# Equus caballus TES – Testin [A0A3Q2HNH7]

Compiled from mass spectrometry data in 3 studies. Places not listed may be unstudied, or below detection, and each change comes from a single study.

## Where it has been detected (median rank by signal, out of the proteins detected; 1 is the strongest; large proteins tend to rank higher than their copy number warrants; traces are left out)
  uterine fluid — rank 240 of 360 (1 study)
  myofibroblasts — rank 760 of 3200 (1 study)
  superficial digital flexor tendon — rank 2000 of 4600 (1 study)
  common digital extensor tendon — rank 2100 of 3800 (1 study)
  deep digital flexor tendon — rank 2200 of 3900 (1 study)